Title: rplY (Large ribosomal subunit protein bL25) in Pseudomonas putida

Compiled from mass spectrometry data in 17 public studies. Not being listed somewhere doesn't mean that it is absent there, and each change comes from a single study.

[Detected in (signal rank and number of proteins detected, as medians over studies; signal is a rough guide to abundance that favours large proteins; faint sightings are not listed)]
- cultured cells  #49 of 2000 (17 studies, middle half 41 to 68)

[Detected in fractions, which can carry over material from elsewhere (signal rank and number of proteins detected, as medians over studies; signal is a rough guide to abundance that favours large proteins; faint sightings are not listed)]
- cultured cells, culture medium  #100 of 470 (1 study)

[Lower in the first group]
- acetate vs glucose as carbon source [Pseudomonas putida KT2440 wild-type strain cultures]: 1.6x (n=3)
- 48 h vs 8 h in deepwell plates [Pseudomonas putida KT2440 engineered strain 2595]: 1.5x (n=3)
- CRISPRi PP_0368+PP_0751+PP_0812+PP_0815 vs control strain [Pseudomonas putida KT2440 CRISPRi strains engineered for isoprenol production]: 1.5x (n=3)
- CRISPRi PP_0751+PP_0815+PP_4189 vs control strain [Pseudomonas putida KT2440 CRISPRi strains engineered for isoprenol production]: 1.7x (n=3)
- CRISPRi PP_0751+PP_4191 vs control strain [Pseudomonas putida KT2440 CRISPRi strains engineered for isoprenol production]: 1.6x (n=3)
- CRISPRi PP_0751+PP_4192 vs control strain [Pseudomonas putida KT2440 CRISPRi strains engineered for isoprenol production]: 1.5x (n=3); this study has 2 more such comparisons